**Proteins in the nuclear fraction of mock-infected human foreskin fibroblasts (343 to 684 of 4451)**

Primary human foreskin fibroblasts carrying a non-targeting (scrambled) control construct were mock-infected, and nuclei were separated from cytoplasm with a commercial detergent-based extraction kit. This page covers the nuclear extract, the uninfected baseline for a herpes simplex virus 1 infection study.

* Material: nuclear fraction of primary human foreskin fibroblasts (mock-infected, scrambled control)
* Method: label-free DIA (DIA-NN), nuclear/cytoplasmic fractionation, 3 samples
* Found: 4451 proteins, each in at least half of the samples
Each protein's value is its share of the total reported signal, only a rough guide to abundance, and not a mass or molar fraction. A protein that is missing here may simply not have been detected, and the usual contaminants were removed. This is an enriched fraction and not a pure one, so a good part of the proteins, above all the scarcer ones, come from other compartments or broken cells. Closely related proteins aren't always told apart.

gene	description	amount (%)	found in	known location
RPS23	Small ribosomal subunit protein uS12	0.022	3/3	cytoplasm and cytosol
ATP1A1	Sodium/potassium-transporting ATPase subunit alpha-1	0.022	3/3	cell membrane and basolateral cell membrane
PSMA3	Proteasome subunit alpha type-3	0.022	3/3	cytoplasm and nucleus
RBBP4/RBBP7	Histone-binding protein RBBP4	0.022	3/3	nucleus and chromosome
CAPZA2	F-actin-capping protein subunit alpha-2	0.022	3/3	
PELP1	Proline-, glutamic acid- and leucine-rich protein 1	0.022	3/3	nucleus and nucleolus
PSMA1	Proteasome subunit alpha type-1	0.022	3/3	cytoplasm and nucleus
TCOF1	Treacle protein	0.022	3/3	nucleus and nucleolus
RPL34	Large ribosomal subunit protein eL34	0.022	3/3	cytoplasm and cytosol
ERLIN2	Erlin-2	0.022	3/3	endoplasmic reticulum
ADAR	Double-stranded RNA-specific adenosine deaminase	0.022	3/3	cytoplasm and nucleus
ZFR	Zinc finger RNA-binding protein	0.022	3/3	nucleus and cytoplasm
PUM3	Pumilio homolog 3	0.022	3/3	nucleus and nucleolus
HCFC1	Host cell factor 1	0.022	3/3	cytoplasm and nucleus
RPL13A	Large ribosomal subunit protein uL13	0.022	3/3	cytoplasm
SPTBN1	Spectrin beta chain, non-erythrocytic 1	0.022	3/3	cytoplasm and cytoskeleton
CLTA	Clathrin light chain A	0.022	3/3	cytoplasmic vesicle membrane and membrane
KHSRP	Far upstream element-binding protein 2	0.022	3/3	nucleus and cytoplasm
PDCD11	Protein RRP5 homolog	0.022	3/3	nucleus and nucleolus
ATP5F1A	ATP synthase F(1) complex subunit alpha, mitochondrial	0.022	3/3	mitochondrion and cell membrane
HDLBP	Vigilin	0.021	3/3	cytoplasm and nucleus
PHF5A	PHD finger-like domain-containing protein 5A	0.021	3/3	nucleus
SNRPA	U1 small nuclear ribonucleoprotein A	0.021	3/3	nucleus
FLNC	Filamin-C	0.021	3/3	cytoplasm and membrane
ACIN1	Apoptotic chromatin condensation inducer in the nucleus	0.021	3/3	nucleus and nucleoplasm
IMP4	U3 small nucleolar ribonucleoprotein protein IMP4	0.021	3/3	nucleus and nucleolus
NOP2	28S rRNA (cytosine(4447)-C(5))-methyltransferase	0.021	3/3	nucleus and nucleolus
TBL3	Transducin beta-like protein 3	0.021	3/3	nucleus and nucleolus
SLC35B2	Adenosine 3'-phospho 5'-phosphosulfate transporter 1	0.021	3/3	Golgi
BRIX1	Ribosome biogenesis protein BRX1 homolog	0.021	3/3	nucleus and nucleolus
PCBP1	Poly(rC)-binding protein 1	0.021	3/3	nucleus and cytoplasm
PSMC2	26S proteasome regulatory subunit 7	0.021	3/3	cytoplasm
PSMC4	26S proteasome regulatory subunit 6B	0.021	3/3	cytoplasm and nucleus
ATAD3B/ATAD3A	ATPase family AAA domain-containing protein 3B	0.021	3/3	mitochondrion
PSMB1	Proteasome subunit beta type-1	0.021	3/3	cytoplasm and nucleus
NUP107	Nuclear pore complex protein Nup107	0.02	3/3	nucleus and nuclear pore complex
TOP2B	DNA topoisomerase 2-beta	0.02	3/3	nucleus and nucleolus
WDR36	WD repeat-containing protein 36	0.02	3/3	nucleus and nucleolus
RAP1B/RAP1A	Ras-related protein Rap-1b	0.02	3/3	cell membrane and cytoplasm
ERLIN1	Erlin-1	0.02	3/3	endoplasmic reticulum
RAI14	Ankycorbin	0.02	3/3	cytoplasm and cytoskeleton
EXOSC3	Exosome complex component RRP40	0.02	3/3	cytoplasm and nucleus
MTA2	Metastasis-associated protein MTA2	0.02	3/3	nucleus
NUP205	Nuclear pore complex protein Nup205	0.02	3/3	nucleus and nuclear pore complex
CHTOP	Chromatin target of PRMT1 protein	0.02	3/3	nucleus and nucleolus
SSBP1	Single-stranded DNA-binding protein, mitochondrial	0.02	3/3	mitochondrion
DNAJC11	DnaJ homolog subfamily C member 11	0.02	3/3	mitochondrion
RAD21	Double-strand-break repair protein rad21 homolog	0.02	3/3	nucleus and chromosome
RPS4X	Small ribosomal subunit protein eS4, X isoform	0.02	3/3	cytoplasm and nucleus
SNTB2	Beta-2-syntrophin	0.02	3/3	membrane and cytoplasmic vesicle
MMP14	Matrix metalloproteinase-14	0.02	3/3	cell membrane and melanosome
PML	Protein PML	0.02	3/3	nucleus and nucleoplasm
BST1	ADP-ribosyl cyclase/cyclic ADP-ribose hydrolase 2	0.02	3/3	cell membrane
NUP88	Nuclear pore complex protein Nup88	0.02	3/3	nucleus and nuclear pore complex
SERPINH1	Serpin H1	0.02	3/3	endoplasmic reticulum
ATAD3A	ATPase family AAA domain-containing protein 3A	0.02	3/3	mitochondrion
PSMC6	26S proteasome regulatory subunit 10B	0.019	3/3	cytoplasm and nucleus
GTF2I	General transcription factor II-I	0.019	3/3	cytoplasm and nucleus
SF3B4	Splicing factor 3B subunit 4	0.019	3/3	nucleus
CSTF3	Cleavage stimulation factor subunit 3	0.019	3/3	nucleus
TMOD3	Tropomodulin-3	0.019	3/3	cytoplasm and cytoskeleton
RUVBL2	RuvB-like 2	0.019	3/3	nucleus and nucleoplasm
NUP98	Nuclear pore complex protein Nup98-Nup96	0.019	3/3	nucleus and nuclear pore complex
GNG12	Guanine nucleotide-binding protein G(I)/G(S)/G(O) subunit gamma-12	0.019	3/3	cell membrane
PWP2	Periodic tryptophan protein 2 homolog	0.019	3/3	nucleus and nucleolus
HNRNPH1	Heterogeneous nuclear ribonucleoprotein H	0.019	3/3	nucleus and nucleoplasm
NOP16	Nucleolar protein 16	0.019	3/3	nucleus and nucleolus
RAB35	Ras-related protein Rab-35	0.019	3/3	cell membrane and membrane
PTBP2	Polypyrimidine tract-binding protein 2	0.019	3/3	nucleus
TNC	Tenascin	0.019	3/3	secreted and extracellular space
MTCH2	Mitochondrial carrier homolog 2	0.019	3/3	mitochondrion
NUP214	Nuclear pore complex protein Nup214	0.019	3/3	nucleus and nuclear pore complex
TCERG1	Transcription elongation regulator 1	0.019	3/3	nucleus
LRRC59	Leucine-rich repeat-containing protein 59	0.019	3/3	microsome membrane and endoplasmic reticulum
VCL	Vinculin	0.019	3/3	cell membrane and cell junction
UBR5	E3 ubiquitin-protein ligase UBR5	0.018	3/3	nucleus and cytoplasm
SMC1A	Structural maintenance of chromosomes protein 1A	0.018	3/3	nucleus and chromosome
NUP35	Nucleoporin NUP35	0.018	3/3	nucleus and nuclear pore complex
H1-3	Histone H1.3	0.018	3/3	nucleus and chromosome
FUBP3	Far upstream element-binding protein 3	0.018	3/3	nucleus
ZNF326	DBIRD complex subunit ZNF326	0.018	3/3	nucleus
PSMC3	26S proteasome regulatory subunit 6A	0.018	3/3	cytoplasm and nucleus
RPL5	Large ribosomal subunit protein uL18	0.018	3/3	cytoplasm and nucleus
DDX18	ATP-dependent RNA helicase DDX18	0.018	3/3	nucleus and nucleolus
RPL36	Large ribosomal subunit protein eL36	0.018	3/3	cytoplasm and cytosol
RPS2	Small ribosomal subunit protein uS5	0.018	3/3	cytoplasm and nucleus
HSP90B1	Endoplasmin	0.018	3/3	endoplasmic reticulum and sarcoplasmic reticulum lumen
ABCD3	ATP-binding cassette sub-family D member 3	0.018	3/3	peroxisome
RAC2/RAC1	Ras-related C3 botulinum toxin substrate 2	0.018	3/3	cytoplasm
SSRP1	FACT complex subunit SSRP1	0.018	3/3	nucleus and nucleolus
XRCC6	X-ray repair cross-complementing protein 6	0.018	3/3	nucleus and chromosome
DDX27	Probable ATP-dependent RNA helicase DDX27	0.018	3/3	nucleus and nucleolus
ALDH18A1	Delta-1-pyrroline-5-carboxylate synthase	0.018	3/3	mitochondrion
TNS1	Tensin-1	0.018	3/3	cell surface and cell junction
ZC3H14	Zinc finger CCCH domain-containing protein 14	0.018	3/3	nucleus and cytoplasm
SHROOM3	Protein Shroom3	0.018	3/3	cell junction and adherens junction
HNRNPA0	Heterogeneous nuclear ribonucleoprotein A0	0.018	3/3	nucleus
RPL15	Large ribosomal subunit protein eL15	0.018	3/3	cytoplasm
DDX54	ATP-dependent RNA helicase DDX54	0.018	3/3	nucleus and nucleolus
CSTF2	Cleavage stimulation factor subunit 2	0.018	3/3	nucleus
DHX9	ATP-dependent RNA helicase A	0.018	3/3	nucleus and nucleoplasm
PFN1	Profilin-1	0.017	3/3	cytoplasm and cytoskeleton
LAS1L	Ribosomal biogenesis protein LAS1L	0.017	3/3	nucleus and nucleolus
PSMA5	Proteasome subunit alpha type-5	0.017	3/3	cytoplasm and nucleus
NUP133	Nuclear pore complex protein Nup133	0.017	3/3	nucleus and nuclear pore complex
GAR1	H/ACA ribonucleoprotein complex subunit 1	0.017	3/3	nucleus and nucleolus
MYO1D	Unconventional myosin-Id	0.017	3/3	cytoplasm and perikaryon
DDX17	Probable ATP-dependent RNA helicase DDX17	0.017	3/3	nucleus and nucleolus
NUP153	Nuclear pore complex protein Nup153	0.017	3/3	nucleus and nuclear pore complex
COL1A2	Collagen alpha-2(I) chain	0.017	3/3	secreted and extracellular space
QKI	KH domain-containing RNA-binding protein QKI	0.017	3/3	nucleus and cytoplasm
SF3A2	Splicing factor 3A subunit 2	0.017	3/3	nucleus
USP36	Ubiquitin carboxyl-terminal hydrolase 36	0.017	3/3	nucleus and nucleolus
POLDIP3	Polymerase delta-interacting protein 3	0.017	3/3	nucleus and cytoplasm
PSMC1	26S proteasome regulatory subunit 4	0.017	3/3	cytoplasm and nucleus
RPL30	Large ribosomal subunit protein eL30	0.017	3/3	cytoplasm
ATP6V1E1	V-type proton ATPase subunit E 1	0.017	3/3	apical cell membrane and cytoplasmic vesicle
RPS10	Small ribosomal subunit protein eS10	0.017	3/3	cytoplasm and nucleus
HNRNPH2	Heterogeneous nuclear ribonucleoprotein H2	0.017	3/3	nucleus and nucleoplasm
PSMD3	26S proteasome non-ATPase regulatory subunit 3	0.017	3/3	
UTP3	Something about silencing protein 10	0.017	3/3	nucleus and nucleolus
SSR1	Translocon-associated protein subunit alpha	0.017	3/3	endoplasmic reticulum
RPS12	Small ribosomal subunit protein eS12	0.017	3/3	cytoplasm and nucleus
RANBP2	E3 SUMO-protein ligase RanBP2	0.017	3/3	nucleus and nuclear pore complex
CALD1	Caldesmon	0.017	3/3	cytoplasm and cytoskeleton
YLPM1	YLP motif-containing protein 1	0.016	3/3	nucleus
SUN1	SUN domain-containing protein 1	0.016	3/3	nucleus
PTGES	Prostaglandin E synthase	0.016	3/3	membrane and cytoplasm
NUP160	Nuclear pore complex protein Nup160	0.016	3/3	nucleus and nuclear pore complex
NOC2L	Nucleolar complex protein 2 homolog	0.016	3/3	nucleus and nucleoplasm
MYO1B	Unconventional myosin-Ib	0.016	3/3	
NOLC1	Nucleolar and coiled-body phosphoprotein 1	0.016	3/3	nucleus and nucleolus
GALNT2	Polypeptide N-acetylgalactosaminyltransferase 2	0.016	3/3	Golgi and secreted
C11orf98	Uncharacterized protein C11orf98	0.016	3/3	
DDOST	Dolichyl-diphosphooligosaccharide--protein glycosyltransferase 48 kDa subunit	0.016	3/3	endoplasmic reticulum
WDR43	WD repeat-containing protein 43	0.016	3/3	nucleus and nucleolus
SGCB	Beta-sarcoglycan	0.016	3/3	cell membrane and sarcolemma
POLR2E	DNA-directed RNA polymerases I, II, and III subunit RPABC1	0.016	3/3	nucleus and nucleolus
PSMB4	Proteasome subunit beta type-4	0.016	3/3	cytoplasm and nucleus
ACTL6A	Actin-like protein 6A	0.016	3/3	nucleus
EIF4A1	Eukaryotic initiation factor 4A-I	0.016	3/3	cytoplasm and perinuclear region
TGFBI	Transforming growth factor-beta-induced protein ig-h3	0.016	3/3	secreted and extracellular space
ATP6V0A1	V-type proton ATPase 116 kDa subunit a 1	0.016	3/3	cytoplasmic vesicle and clathrin-coated vesicle membrane
VAT1	Synaptic vesicle membrane protein VAT-1 homolog	0.016	3/3	cytoplasm and mitochondrion
RPS24	Small ribosomal subunit protein eS24	0.016	3/3	cytoplasm and nucleus
NOL6	Nucleolar protein 6	0.015	3/3	nucleus and nucleolus
FTSJ3	pre-rRNA 2'-O-ribose RNA methyltransferase FTSJ3	0.015	3/3	nucleus and nucleolus
RAC1	Ras-related C3 botulinum toxin substrate 1	0.015	3/3	cell membrane and melanosome
RPL38	Large ribosomal subunit protein eL38	0.015	3/3	cytoplasm
EXOSC4	Exosome complex component RRP41	0.015	3/3	cytoplasm and nucleus
PPIB	Peptidyl-prolyl cis-trans isomerase B	0.015	3/3	virion and endoplasmic reticulum
SPTAN1	Spectrin alpha chain, non-erythrocytic 1	0.015	3/3	cytoplasm and cytoskeleton
PSMD2	26S proteasome non-ATPase regulatory subunit 2	0.015	3/3	
SEC11A	Signal peptidase complex catalytic subunit SEC11A	0.015	3/3	endoplasmic reticulum
USP39	Ubiquitin carboxyl-terminal hydrolase 39	0.015	3/3	nucleus
SMC3	Structural maintenance of chromosomes protein 3	0.015	3/3	nucleus and chromosome
VAPA	Vesicle-associated membrane protein-associated protein A	0.015	3/3	endoplasmic reticulum and cell membrane
APPL2	DCC-interacting protein 13-beta	0.015	3/3	early endosome membrane and nucleus
SNW1	SNW domain-containing protein 1	0.015	3/3	nucleus
DLST	Dihydrolipoyllysine-residue succinyltransferase component of 2-oxoglutarate dehydrogenase complex, mitochondrial	0.015	3/3	mitochondrion and nucleus
RPS17	Small ribosomal subunit protein eS17	0.015	3/3	cytoplasm and nucleus
MCM5	DNA replication licensing factor MCM5	0.015	3/3	nucleus and chromosome
GNA11	Guanine nucleotide-binding protein subunit alpha-11	0.015	3/3	cell membrane and cytoplasm
MTX2	Metaxin-2	0.015	3/3	mitochondrion
U2AF2	Splicing factor U2AF 65 kDa subunit	0.015	3/3	nucleus
ANXA5	Annexin A5	0.015	3/3	
RECK	Reversion-inducing cysteine-rich protein with Kazal motifs	0.015	3/3	cell membrane
NHP2	H/ACA ribonucleoprotein complex subunit 2	0.015	3/3	nucleus and nucleolus
ARPC1A	Actin-related protein 2/3 complex subunit 1A	0.015	3/3	cytoplasm and cytoskeleton
MPRIP	Myosin phosphatase Rho-interacting protein	0.015	3/3	cytoplasm and cytoskeleton
RPL28	Large ribosomal subunit protein eL28	0.015	3/3	cytoplasm
SMARCA1	SWI/SNF-related matrix-associated actin-dependent regulator of chromatin subfamily A member 1	0.015	3/3	nucleus and chromosome
DDX56	Probable ATP-dependent RNA helicase DDX56	0.015	3/3	nucleus and nucleolus
LSM2	U6 snRNA-associated Sm-like protein LSm2	0.015	3/3	nucleus
ATP5F1B	ATP synthase F(1) complex subunit beta, mitochondrial	0.014	3/3	mitochondrion
CD63	CD63 antigen	0.014	3/3	cell membrane and lysosome
DDX23	Probable ATP-dependent RNA helicase DDX23	0.014	3/3	nucleus and chromosome
PRMT1	Protein arginine N-methyltransferase 1	0.014	3/3	nucleus and nucleoplasm
WDR12	Ribosome biogenesis protein WDR12	0.014	3/3	nucleus and nucleolus
EHD2	EH domain-containing protein 2	0.014	3/3	cell membrane and membrane
SNRPB2	U2 small nuclear ribonucleoprotein B''	0.014	3/3	nucleus
UTP18	U3 small nucleolar RNA-associated protein 18 homolog	0.014	3/3	nucleus and nucleolus
NSA2	Ribosome biogenesis protein NSA2 homolog	0.014	3/3	nucleus and nucleolus
API5	Apoptosis inhibitor 5	0.014	3/3	nucleus and cytoplasm
SRSF2	Serine/arginine-rich splicing factor 2	0.014	3/3	nucleus and nucleoplasm
NIFK	MKI67 FHA domain-interacting nucleolar phosphoprotein	0.014	3/3	nucleus and nucleolus
NOL11	Nucleolar protein 11	0.014	3/3	nucleus and nucleolus
CHD4	Chromodomain-helicase-DNA-binding protein 4	0.014	3/3	nucleus and cytoplasm
NCOA5	Nuclear receptor coactivator 5	0.014	3/3	nucleus
NEU1	Sialidase-1	0.014	3/3	lysosome and cell membrane
NOC3L	Nucleolar complex protein 3 homolog	0.014	3/3	nucleus and nucleolus
NOL9	Polynucleotide 5'-hydroxyl-kinase NOL9	0.014	3/3	nucleus and nucleolus
PRNP	Major prion protein	0.014	3/3	cell membrane and Golgi
TOGARAM2	TOG array regulator of axonemal microtubules protein 2	0.014	3/3	
BCAS2	Pre-mRNA-splicing factor SPF27	0.014	3/3	nucleus and nucleolus
CSPG4	Chondroitin sulfate proteoglycan 4	0.014	3/3	cell membrane and apical cell membrane
DES	Desmin	0.014	3/3	cytoplasm and myofibril
CACNA2D1	Voltage-dependent calcium channel subunit alpha-2/delta-1	0.014	3/3	membrane and cell membrane
PPP1CC/PPP1CA/PPP1CB	Serine/threonine-protein phosphatase PP1-gamma catalytic subunit	0.014	3/3	cytoplasm and nucleus
RPL3	Large ribosomal subunit protein uL3	0.014	3/3	nucleus and nucleolus
MTREX	Exosome RNA helicase MTR4	0.014	3/3	nucleus and nucleoplasm
RALA/RALB	Ras-related protein Ral-A	0.014	3/3	cell membrane and cleavage furrow
UTRN	Utrophin	0.014	3/3	postsynaptic cell membrane and cytoplasm
SMU1	WD40 repeat-containing protein SMU1	0.014	3/3	cytoplasm and nucleus
OCC1	Overexpressed in colon carcinoma 1 protein	0.014	3/3	
PSMD1	26S proteasome non-ATPase regulatory subunit 1	0.013	3/3	
KRT19	Keratin, type I cytoskeletal 19	0.013	3/3	
PSMD8	26S proteasome non-ATPase regulatory subunit 8	0.013	3/3	
TMBIM1	Protein lifeguard 3	0.013	3/3	membrane and lysosome
SDCBP	Syntenin-1	0.013	3/3	cell junction and focal adhesion
SFN	14-3-3 protein sigma	0.013	2/3	cytoplasm and nucleus
CEBPZ	CCAAT/enhancer-binding protein zeta	0.013	3/3	nucleus
CALM1/CALM2/CALM3	Calmodulin-1	0.013	3/3	cytoplasm and cytoskeleton
PPP2CB/PPP2CA	Serine/threonine-protein phosphatase 2A catalytic subunit beta isoform	0.013	3/3	cytoplasm and nucleus
RRP1	Ribosomal RNA processing protein 1 homolog A	0.013	3/3	nucleus and nucleolus
SLTM	SAFB-like transcription modulator	0.013	3/3	nucleus
SNRNP40	U5 small nuclear ribonucleoprotein 40 kDa protein	0.013	3/3	nucleus
PHYKPL	5-phosphohydroxy-L-lysine phospho-lyase	0.013	3/3	mitochondrion
SURF6	Surfeit locus protein 6	0.013	3/3	nucleus and nucleoplasm
RBM39	RNA-binding protein 39	0.013	3/3	nucleus
PSMD12	26S proteasome non-ATPase regulatory subunit 12	0.013	3/3	
KRR1	KRR1 small subunit processome component homolog	0.013	3/3	nucleus and nucleolus
CFL2	Cofilin-2	0.013	3/3	nucleus and cytoplasm
HSPB1	Heat shock protein beta-1	0.013	3/3	cytoplasm and nucleus
DDX24	ATP-dependent RNA helicase DDX24	0.013	3/3	cytoplasm and nucleus
ZNF574	Zinc finger protein 574	0.013	3/3	nucleus
HDAC1	Histone deacetylase 1	0.013	3/3	nucleus
LSM8	U6 snRNA-associated Sm-like protein LSm8	0.013	3/3	nucleus
CTSK	Cathepsin K	0.013	3/3	lysosome and secreted
SUPT16H	FACT complex subunit SPT16	0.013	3/3	nucleus and chromosome
GATAD2A	Transcriptional repressor p66-alpha	0.013	3/3	nucleus and chromosome
SMARCA5	SWI/SNF-related matrix-associated actin-dependent regulator of chromatin subfamily A member 5	0.013	3/3	nucleus and chromosome
PRPF4	U4/U6 small nuclear ribonucleoprotein Prp4	0.013	3/3	nucleus
POLR2A	DNA-directed RNA polymerase II subunit RPB1	0.013	3/3	nucleus and cytoplasm
PSMD13	26S proteasome non-ATPase regulatory subunit 13	0.012	3/3	
TMOD2	Tropomodulin-2	0.012	3/3	cytoplasm and cytoskeleton
RBM4B/RBM4	RNA-binding protein 4B	0.012	3/3	nucleus and nucleolus
RPL37	Large ribosomal subunit protein eL37	0.012	3/3	cytoplasm
LSM3	U6 snRNA-associated Sm-like protein LSm3	0.012	3/3	nucleus
DAZAP1	DAZ-associated protein 1	0.012	3/3	cytoplasm and nucleus
DDX50	ATP-dependent RNA helicase DDX50	0.012	3/3	nucleus and nucleolus
UBL5	Ubiquitin-like protein 5	0.012	3/3	cytoplasm and nucleus
ATP6V1G1	V-type proton ATPase subunit G 1	0.012	3/3	apical cell membrane
DDX47	Probable ATP-dependent RNA helicase DDX47	0.012	3/3	nucleus and nucleolus
RRBP1	Ribosome-binding protein 1	0.012	3/3	endoplasmic reticulum
PSMC5	26S proteasome regulatory subunit 8	0.012	3/3	cytoplasm and nucleus
POLR2C	DNA-directed RNA polymerase II subunit RPB3	0.012	3/3	nucleus
ATP6V0A2	V-type proton ATPase 116 kDa subunit a 2	0.012	3/3	cell membrane and endosome membrane
YES1	Tyrosine-protein kinase Yes	0.012	3/3	cell membrane and cytoplasm
THBS1	Thrombospondin-1	0.012	3/3	secreted and cell surface
FAU	Ubiquitin-like FUBI-ribosomal protein eS30 fusion protein	0.012	3/3	cytoplasm and nucleus
SGCD	Delta-sarcoglycan	0.012	3/3	cell membrane and sarcolemma
SQSTM1	Sequestosome-1	0.012	3/3	cytoplasmic vesicle and autophagosome
DDB1	DNA damage-binding protein 1	0.012	3/3	cytoplasm and nucleus
COX4I1	Cytochrome c oxidase subunit 4 isoform 1, mitochondrial	0.012	3/3	mitochondrion
SSR4	Translocon-associated protein subunit delta	0.012	3/3	endoplasmic reticulum
MBOAT7	Membrane-bound acylglycerophosphatidylinositol O-acyltransferase MBOAT7	0.012	3/3	endoplasmic reticulum
IK	Protein Red	0.012	3/3	nucleus and nucleoplasm
NAP1L1	Nucleosome assembly protein 1-like 1	0.012	3/3	nucleus and melanosome
RPS19	Small ribosomal subunit protein eS19	0.012	3/3	cytoplasm and nucleus
POLR1G	DNA-directed RNA polymerase I subunit RPA34	0.012	3/3	nucleus and nucleolus
XRN2	5'-3' exoribonuclease 2	0.012	3/3	nucleus and nucleolus
DNTTIP2	Deoxynucleotidyltransferase terminal-interacting protein 2	0.012	3/3	nucleus and nucleolus
SAFB2	Scaffold attachment factor B2	0.012	3/3	cytoplasm and nucleus
KHDRBS3	KH domain-containing, RNA-binding, signal transduction-associated protein 3	0.012	3/3	nucleus
BAZ1B	Tyrosine-protein kinase BAZ1B	0.012	3/3	nucleus
MTCH1	Mitochondrial carrier homolog 1	0.012	3/3	mitochondrion
TM9SF4	Transmembrane 9 superfamily member 4	0.012	3/3	membrane and Golgi
NUP50	Nuclear pore complex protein Nup50	0.012	3/3	nucleus and nuclear pore complex
PWP1	Periodic tryptophan protein 1 homolog	0.012	3/3	nucleus and nucleolus
SYNE1	Nesprin-1	0.012	3/3	nucleus and cytoplasm
HSPA1A/HSPA1B	Heat shock 70 kDa protein 1A	0.012	3/3	cytoplasm and nucleus
DDX3X/DDX3Y	ATP-dependent RNA helicase DDX3X	0.012	3/3	cell membrane and nucleus
XRCC5	X-ray repair cross-complementing protein 5	0.012	3/3	nucleus and nucleolus
BMS1	Ribosome biogenesis protein BMS1 homolog	0.012	3/3	nucleus and nucleolus
YWHAZ	14-3-3 protein zeta/delta	0.012	3/3	cytoplasm and melanosome
FIP1L1	Pre-mRNA 3'-end-processing factor FIP1	0.012	3/3	nucleus
HSPD1	60 kDa heat shock protein, mitochondrial	0.011	3/3	mitochondrion
THOC6	THO complex subunit 6	0.011	3/3	nucleus
PSMB7	Proteasome subunit beta type-7	0.011	3/3	cytoplasm and nucleus
CSTF1	Cleavage stimulation factor subunit 1	0.011	3/3	nucleus
GATAD1	GATA zinc finger domain-containing protein 1	0.011	3/3	nucleus
PSMD7	26S proteasome non-ATPase regulatory subunit 7	0.011	3/3	
PSMB3	Proteasome subunit beta type-3	0.011	3/3	cytoplasm and nucleus
GNAL/GNAS	Guanine nucleotide-binding protein G(olf) subunit alpha	0.011	3/3	cell membrane
RFC5	Replication factor C subunit 5	0.011	3/3	nucleus
TLN1	Talin-1	0.011	3/3	cell projection and ruffle membrane
PIEZO1	Piezo-type mechanosensitive ion channel component 1	0.011	3/3	endoplasmic reticulum and cell membrane
SMCHD1	Structural maintenance of chromosomes flexible hinge domain-containing protein 1	0.011	3/3	chromosome
RACK1	Small ribosomal subunit protein RACK1	0.011	3/3	cell membrane and cytoplasm
ATP6V1H	V-type proton ATPase subunit H	0.011	3/3	cytoplasmic vesicle and clathrin-coated vesicle membrane
CALR	Calreticulin	0.011	3/3	endoplasmic reticulum and cytoplasm
PGAM5	Serine/threonine-protein phosphatase PGAM5, mitochondrial	0.011	3/3	mitochondrion
ATP1B3	Sodium/potassium-transporting ATPase subunit beta-3	0.011	3/3	apical cell membrane and basolateral cell membrane
PSMA2	Proteasome subunit alpha type-2	0.011	3/3	cytoplasm and nucleus
ROCK1	Rho-associated protein kinase 1	0.011	3/3	cytoplasm and cytoskeleton
TMX4	Thioredoxin-related transmembrane protein 4	0.011	3/3	nucleus and endoplasmic reticulum
NOC4L	Nucleolar complex protein 4 homolog	0.011	3/3	nucleus and nucleolus
CD81	CD81 antigen	0.011	3/3	cell membrane and basolateral cell membrane
GSE1	Genetic suppressor element 1	0.011	3/3	
RPS27/RPS27L	Small ribosomal subunit protein eS27	0.011	3/3	cytoplasm and nucleus
VAMP5	Vesicle-associated membrane protein 5	0.011	3/3	cell membrane and endomembrane system
CTSA	Lysosomal protective protein	0.011	3/3	lysosome
SEH1L	Nucleoporin SEH1	0.011	3/3	chromosome and centromere
NOP10	H/ACA ribonucleoprotein complex subunit 3	0.011	3/3	nucleus and nucleolus
TMED9	Transmembrane emp24 domain-containing protein 9	0.011	3/3	endoplasmic reticulum and Golgi
NIP7	60S ribosome subunit biogenesis protein NIP7 homolog	0.011	3/3	nucleus and nucleolus
TPM2	Tropomyosin beta chain	0.011	3/3	cytoplasm and cytoskeleton
WDR46	WD repeat-containing protein 46	0.011	3/3	nucleus and nucleolus
RBM22	Pre-mRNA-splicing factor RBM22	0.011	3/3	nucleus and cytoplasm
OPLAH	5-oxoprolinase	0.011	3/3	cytoplasm and cytosol
RPL18A	Large ribosomal subunit protein eL20	0.011	3/3	cytoplasm
RPL9	Large ribosomal subunit protein uL6	0.011	3/3	cytoplasm
LSM6	U6 snRNA-associated Sm-like protein LSm6	0.011	3/3	cytoplasm and nucleus
RPS20	Small ribosomal subunit protein uS10	0.011	3/3	cytoplasm
NUP85	Nuclear pore complex protein Nup85	0.011	3/3	nucleus and nuclear pore complex
SUN2	SUN domain-containing protein 2	0.011	3/3	nucleus and endosome membrane
PLRG1	Pleiotropic regulator 1	0.011	3/3	nucleus
NUP37	Nucleoporin Nup37	0.011	3/3	chromosome and centromere
PDIA3	Protein disulfide-isomerase A3	0.011	3/3	endoplasmic reticulum and melanosome
NUP62	Nuclear pore glycoprotein p62	0.011	3/3	nucleus and nuclear pore complex
UBXN2A	UBX domain-containing protein 2A	0.011	3/3	Golgi and endoplasmic reticulum
TMED10	Transmembrane emp24 domain-containing protein 10	0.011	3/3	endoplasmic reticulum and Golgi
CAV2	Caveolin-2	0.011	3/3	nucleus and cytoplasm
MCM7	DNA replication licensing factor MCM7	0.011	3/3	nucleus and chromosome
SIPA1	Signal-induced proliferation-associated protein 1	0.011	3/3	nucleus and cytoplasm
ANAPC1	Anaphase-promoting complex subunit 1	0.01	3/3	
SRSF6	Serine/arginine-rich splicing factor 6	0.01	3/3	nucleus
UTP4	U3 small nucleolar RNA-associated protein 4 homolog	0.01	3/3	nucleus and nucleolus
NUP43	Nucleoporin Nup43	0.01	3/3	chromosome and centromere
EXOSC6	Exosome complex component MTR3	0.01	3/3	cytoplasm and nucleus
PRPF31	U4/U6 small nuclear ribonucleoprotein Prp31	0.01	3/3	nucleus and cajal body
NDUFV2	NADH dehydrogenase [ubiquinone] flavoprotein 2, mitochondrial	0.01	3/3	mitochondrion
AP2A2	AP-2 complex subunit alpha-2	0.01	3/3	cell membrane and membrane
RBM28	RNA-binding protein 28	0.01	3/3	nucleus and nucleolus
SNTB1	Beta-1-syntrophin	0.01	3/3	cell membrane and sarcolemma
ZCCHC8	Zinc finger CCHC domain-containing protein 8	0.01	3/3	nucleus and nucleoplasm
SENP3	Sentrin-specific protease 3	0.01	3/3	nucleus and nucleolus
MGAT2	Alpha-1,6-mannosyl-glycoprotein 2-beta-N-acetylglucosaminyltransferase	0.01	3/3	Golgi
SRRT	Serrate RNA effector molecule homolog	0.01	3/3	nucleus and nucleoplasm
SLC25A3	Solute carrier family 25 member 3	0.01	3/3	mitochondrion
RRAS2	Ras-related protein R-Ras2	0.01	3/3	cell membrane and Golgi